# phosphoglucomutase (alpha-D-glucose-1,6-bisphosphate-dependent) (pgm-1) in Caenorhabditis elegans

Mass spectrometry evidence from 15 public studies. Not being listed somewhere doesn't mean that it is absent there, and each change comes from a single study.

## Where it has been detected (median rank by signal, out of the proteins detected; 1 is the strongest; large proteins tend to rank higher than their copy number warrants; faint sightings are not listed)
whole animal — rank 380 of 4700 (2 studies, 320 to 450)
whole organism — rank 450 of 4300 (4 studies, 280 to 470)
embryo — rank 320 of 1900 (1 study)
whole body — rank 350 of 1500 (4 studies, 170 to 610)
L4 larva — rank 500 of 1700 (1 study)
whole worm — rank 470 of 1400 (1 study)
young adult — rank 630 of 1100 (1 study)

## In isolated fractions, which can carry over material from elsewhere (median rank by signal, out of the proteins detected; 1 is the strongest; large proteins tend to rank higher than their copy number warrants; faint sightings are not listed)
whole animal, insoluble fraction — rank 280 of 3900 (1 study)
whole animal, polysomes — rank 700 of 2900 (1 study)

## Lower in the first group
day 6 vs day 0, wild type [insoluble protein aggregates from Caenorhabditis elegans]: 1.9x (n=3)

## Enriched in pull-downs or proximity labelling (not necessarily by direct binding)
GCN-1 pull-down vs N2 control [GFP-Trap pull-downs from Caenorhabditis elegans]: 2.2x (n=3)